**sdaA (L-serine dehydratase) in Bordetella pertussis**

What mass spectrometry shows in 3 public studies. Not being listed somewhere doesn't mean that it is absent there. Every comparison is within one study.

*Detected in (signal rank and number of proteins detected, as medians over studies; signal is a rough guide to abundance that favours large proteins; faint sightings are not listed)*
• cultured cells  no. 1100 of 1900 (2 studies, 1000 to 1200)

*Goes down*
• hfq deletion vs wild type, both in iron-replete medium [Bordetella pertussis Tohama I cultured in Steiner-Scholte medium]: quantified only in WT iron-replete (n=4)
• iron-depleted vs iron-replete medium, wild type [Bordetella pertussis Tohama I cultured in Steiner-Scholte medium]: 4.6× (n=4)